== Nasal secretion proteins in human chronic rhinosinusitis with versus without nasal polyps ==

Nasal secretions from adults with chronic rhinosinusitis with nasal polyps were compared with those from patients whose disease has no polyps. The two forms differ in the kind of inflammation they usually show: polyp disease tends toward eosinophil-rich type 2 inflammation. Some patients in each group had taken antibiotics in the three months before sampling.

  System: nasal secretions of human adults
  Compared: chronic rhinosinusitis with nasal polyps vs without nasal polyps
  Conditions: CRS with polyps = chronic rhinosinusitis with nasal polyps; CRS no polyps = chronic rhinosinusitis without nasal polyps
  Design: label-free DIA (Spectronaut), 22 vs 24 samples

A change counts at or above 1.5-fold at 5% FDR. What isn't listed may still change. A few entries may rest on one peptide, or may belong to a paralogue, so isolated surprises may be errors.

Of 1592 proteins compared, none was higher and 1 lower in “CRS with polyps” than in “CRS no polyps”.

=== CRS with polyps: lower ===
Gene,Name,Fold change,q
ACP2,Lysosomal acid phosphatase,3x,0.04

Lysosomal acid phosphatase is lower in the secretions of patients with polyps. It is a lysosomal enzyme, and in nasal fluid it most likely comes from shed or damaged cells.